## PP_0201 – YbaK/aminoacyl-tRNA synthetase-associated domain-containing protein, Pseudomonas putida

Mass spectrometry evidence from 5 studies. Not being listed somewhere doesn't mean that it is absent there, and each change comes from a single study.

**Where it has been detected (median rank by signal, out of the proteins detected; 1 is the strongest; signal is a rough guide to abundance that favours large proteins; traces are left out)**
- cultured cells; #1200 of 2000 (5 studies, 450 to 1600)

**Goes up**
- Pseudomonas putida KT2440 wild-type cells carrying plasmid pTE518; 1 g/L isoprenol vs glucose: 5.2× (n=2)
- Pseudomonas putida KT2440 engineered strain 2595; 24 h vs 8 h in deepwell plates: quantified only in deepwell 24 h (n=3)
- Pseudomonas putida KT2440 engineered strain 2595; 48 h vs 8 h in deepwell plates: quantified only in deepwell 48 h (n=3)
- Pseudomonas putida KT2440 engineered strain 2595; 24 h vs 8 h in tubes: quantified only in tube 24 h (n=3)
- Pseudomonas putida KT2440 engineered strain 2595; 48 h vs 8 h in tubes: quantified only in tube 48 h (n=3)
- Pseudomonas putida KT2440 cells; 0.5 uM PQQ vs DMSO, start-phase culture: 1.9× (n=4)